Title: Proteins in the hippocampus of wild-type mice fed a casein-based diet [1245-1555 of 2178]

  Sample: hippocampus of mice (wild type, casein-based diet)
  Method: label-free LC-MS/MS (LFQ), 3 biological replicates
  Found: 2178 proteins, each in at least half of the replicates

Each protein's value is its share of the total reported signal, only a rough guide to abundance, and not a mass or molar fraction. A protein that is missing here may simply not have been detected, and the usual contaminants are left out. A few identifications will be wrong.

  Nlgn3 — 53 ppm
  Alg2 — 53 ppm
  Fbxl16 — 53 ppm
  Usp9x — 52 ppm
  Psmc1 — 52 ppm
  Ndufb7 — 52 ppm
  Glrx — 52 ppm
  Dlgap1 — 52 ppm
  Grm2 — 52 ppm
  Ckap5 — 52 ppm
  Aldh1b1 — 52 ppm
  Guk1 — 51 ppm
  Pls3 — 51 ppm
  Kcna2 — 51 ppm
  Vps29 — 51 ppm
  Sms — 51 ppm
  Gripap1 — 51 ppm
  Mthfd1l — 51 ppm
  Fam136a — 51 ppm
  Opa3 — 51 ppm
  Mecp2 — 50 ppm
  Fxyd6 — 50 ppm
  Lmnb2 — 50 ppm
  Scn2b — 50 ppm
  Usp14 — 50 ppm
  Ube2d2/Ube2d3 — 50 ppm
  Fahd2a — 50 ppm
  Psmd7 — 50 ppm
  Map6d1 — 50 ppm
  Rpl29 — 50 ppm
  Gpx4 — 50 ppm
  Ppp1cc — 50 ppm
  Nedd8 — 50 ppm
  Shank3 — 50 ppm
  Hibadh — 50 ppm
  Rab3b — 50 ppm
  Cab39 — 50 ppm
  Mal2 — 49 ppm
  Ppp1r1a — 49 ppm
  Lgals1 — 49 ppm
  Mfn2 — 49 ppm
  Mtnd4 — 49 ppm
  Sccpdh — 49 ppm
  Mpst — 49 ppm
  Clic4 — 49 ppm
  Psmd6 — 49 ppm
  Rab5b — 49 ppm
  Ipo7 — 49 ppm
  Ppp1r12a — 49 ppm
  Arrb1 — 48 ppm
  Adss2 — 48 ppm
  Cacna2d3 — 48 ppm
  Rps24 — 48 ppm
  Aldh9a1 — 48 ppm
  Erlin2 — 48 ppm
  Rap1gap — 48 ppm
  Aco1 — 48 ppm
  Snrpd3 — 48 ppm
  Gpr37l1 — 48 ppm
  Prkcsh — 47 ppm
  Lrrc59 — 47 ppm
  Tsc22d1 — 47 ppm
  Bcat1 — 47 ppm
  Cyb5a — 47 ppm
  RTRAF — 47 ppm
  Iqsec2 — 47 ppm
  Rcn2 — 47 ppm
  Psmd4 — 47 ppm
  Nrn1 — 47 ppm
  Tsn — 47 ppm
  Ehd1 — 47 ppm
  Tomm40 — 46 ppm
  Trim3 — 46 ppm
  Rheb — 46 ppm
  Fkbp2 — 46 ppm
  Tppp3 — 46 ppm
  Gna13 — 46 ppm
  Ap1m1 — 46 ppm
  Kif1a — 46 ppm
  Tbcb — 46 ppm
  Adam11 — 46 ppm
  Lynx1 — 46 ppm
  Tecr — 46 ppm
  Glrx5 — 46 ppm
  Cnksr2 — 46 ppm
  Srrm2 — 46 ppm
  Vps26b — 46 ppm
  Snph — 46 ppm
  Eci1 — 46 ppm
  Tmem30a — 45 ppm
  Wasl — 45 ppm
  Hsd17b4 — 45 ppm
  Pspc1 — 45 ppm
  Eif3i — 45 ppm
  Asap1 — 45 ppm
  Arl6ip5 — 45 ppm
  Tomm34 — 45 ppm
  Eif2s1 — 45 ppm
  Glrx3 — 45 ppm
  Acot9/Acot10 — 44 ppm
  Eif1 — 44 ppm
  Gnb4 — 44 ppm
  Exog — 44 ppm
  Rap2a — 44 ppm
  Cstb — 44 ppm
  Pgls — 44 ppm
  S100a13 — 44 ppm
  G6pdx — 44 ppm
  Lrrc7 — 44 ppm
  Arhgap44 — 44 ppm
  Mat2a — 44 ppm
  Snx27 — 44 ppm
  Wbp2 — 44 ppm
  Dtd1 — 44 ppm
  Ppp1r2 — 43 ppm
  Impact — 43 ppm
  Rgs14 — 43 ppm
  Hexb — 43 ppm
  Copa — 43 ppm
  Fn3krp — 43 ppm
  Ttc7b — 43 ppm
  Mtdh — 43 ppm
  Setd7 — 43 ppm
  Eif2s3x/Eif2s3y — 42 ppm
  Farsa — 42 ppm
  Nckipsd — 42 ppm
  Slc44a1 — 42 ppm
  Eif4a1 — 42 ppm
  Lingo1 — 42 ppm
  Inpp4a — 42 ppm
  Atad3a — 42 ppm
  Klc2 — 42 ppm
  Ppp2r5c — 42 ppm
  Osbpl1a — 41 ppm
  Erp44 — 41 ppm
  Pld3 — 41 ppm
  Sorbs2 — 41 ppm
  Scai — 41 ppm
  Hnrnpll — 41 ppm
  Rab21 — 41 ppm
  Sdhc — 41 ppm
  Coq9 — 40 ppm
  Sec14l2 — 40 ppm
  Dnajc11 — 40 ppm
  Sar1b — 40 ppm
  Pakap — 40 ppm
  Psmb3 — 40 ppm
  Ndufb2 — 40 ppm
  Get3 — 40 ppm
  C1qc — 39 ppm
  Ccdc177 — 39 ppm
  Ptbp2 — 39 ppm
  Decr1 — 39 ppm
  Tecpr1 — 39 ppm
  Mrpl12 — 39 ppm
  Slc25a18 — 39 ppm
  Prkacb — 39 ppm
  Prpsap2 — 39 ppm
  Pdcd5 — 39 ppm
  Cntn2 — 39 ppm
  Acsf2 — 39 ppm
  Tomm22 — 39 ppm
  Uso1 — 39 ppm
  Slc30a3 — 38 ppm
  Mtx2 — 38 ppm
  Scamp3 — 38 ppm
  Myh11 — 38 ppm
  Tpd52 — 38 ppm
  Chordc1 — 38 ppm
  Relch — 38 ppm
  Apoo — 38 ppm
  Nmt1 — 38 ppm
  Rps15a — 38 ppm
  Ubxn6 — 37 ppm
  Gnl1 — 37 ppm
  Agfg1 — 37 ppm
  Psmd8 — 37 ppm
  Cops5 — 37 ppm
  Psmd5 — 37 ppm
  Calb2 — 37 ppm
  Glg1 — 37 ppm
  Dctn3 — 37 ppm
  Grn — 37 ppm
  Tmem65 — 37 ppm
  Dazap1 — 37 ppm
  Dnpep — 37 ppm
  Serpinb6 — 36 ppm
  Atp1b3 — 36 ppm
  Strn4 — 36 ppm
  Cd9 — 36 ppm
  Syn3 — 36 ppm
  Plxna1 — 36 ppm
  Eea1 — 36 ppm
  Nae1 — 36 ppm
  Fkbp8 — 36 ppm
  Inpp1 — 36 ppm
  Cttnbp2 — 35 ppm
  Camk4 — 35 ppm
  Rpl9 — 35 ppm
  Timm8b — 35 ppm
  Nisch — 35 ppm
  Gng13 — 35 ppm
  Pak3 — 35 ppm
  Txnrd1 — 35 ppm
  Tpd52l2 — 35 ppm
  Fech — 35 ppm
  Adgrb1 — 35 ppm
  Rab8b — 35 ppm
  Pde1b — 35 ppm
  Dlgap3 — 34 ppm
  Fubp1 — 34 ppm
  Cops7a — 34 ppm
  Arfip2 — 34 ppm
  Pdia4 — 34 ppm
  Tbca — 34 ppm
  Cdh13 — 34 ppm
  Pacsin2 — 34 ppm
  Selenbp1/Selenbp2 — 34 ppm
  Nlgn2 — 34 ppm
  Dync1i2 — 34 ppm
  Cops8 — 34 ppm
  Ndufa11 — 34 ppm
  Ppt1 — 34 ppm
  Erp29 — 34 ppm
  Scp2 — 34 ppm
  Mat2b — 34 ppm
  Fam162a — 33 ppm
  Dnajb6 — 33 ppm
  Tsfm — 33 ppm
  Fabp7 — 33 ppm
  Dclk2 — 33 ppm
  Psmb2 — 33 ppm
  Ablim1 — 33 ppm
  Mob4 — 33 ppm
  Adcy9 — 33 ppm
  Csnk2a2 — 33 ppm
  Acsl1 — 33 ppm
  Dpp3 — 33 ppm
  Stam — 33 ppm
  Epm2aip1 — 33 ppm
  Acot2 — 33 ppm
  Srsf6 — 33 ppm
  Rims1 — 33 ppm
  Mapk8ip3 — 33 ppm
  Ccsap — 33 ppm
  Rhot1 — 33 ppm
  Btf3l4 — 32 ppm
  Rdx — 32 ppm
  Frrs1l — 32 ppm
  Pycr3 — 32 ppm
  Prkar1b — 32 ppm
  Stum — 32 ppm
  Cbr3 — 32 ppm
  Btbd8 — 32 ppm
  Arl8b — 32 ppm
  Enpp6 — 32 ppm
  Kif5b — 32 ppm
  Cryz — 32 ppm
  Prrt1 — 32 ppm
  Snx1 — 32 ppm
  Slc7a14 — 32 ppm
  Astn1 — 32 ppm
  Ppp1r11 — 32 ppm
  Pfdn2 — 31 ppm
  Aldh4a1 — 31 ppm
  Myl1/Myl3 — 31 ppm
  Eif4g1 — 31 ppm
  Por — 31 ppm
  Mtch1 — 31 ppm
  Sgtb — 31 ppm
  Dlgap2 — 31 ppm
  Rabggta — 31 ppm
  Tmed10 — 31 ppm
  Rgs6 — 31 ppm
  Ftl1 — 31 ppm
  Rbbp4 — 31 ppm
  Dgkb — 31 ppm
  Brcc3 — 31 ppm
  Eif3j1/Eif3j2 — 30 ppm
  Mt2 — 30 ppm
  Wdr13 — 30 ppm
  Hmox2 — 30 ppm
  Cpne4 — 30 ppm
  Cacnb1 — 30 ppm
  Nucb1 — 30 ppm
  Stxbp6 — 30 ppm
  Hibch — 30 ppm
  Cul2 — 30 ppm
  Macroh2a2 — 30 ppm
  Ngef — 30 ppm
  Apex1 — 30 ppm
  Btbd17 — 30 ppm
  Hnrnpf — 30 ppm
  Atp6ap1 — 30 ppm
  Xpo1 — 30 ppm
  Mtnd1 — 30 ppm
  Sst — 30 ppm
  Hycc2 — 30 ppm
  Ddx6 — 30 ppm
  Snu13 — 30 ppm
  Map1lc3b — 30 ppm
  Slc25a23 — 29 ppm
  Map2k6 — 29 ppm
  Cul5 — 29 ppm
  Arf6 — 29 ppm
  Slc17a6 — 29 ppm
  Syt7 — 29 ppm
  Chgb — 29 ppm
  Tmx4 — 29 ppm
  Clip1 — 29 ppm
  Hsd17b12 — 29 ppm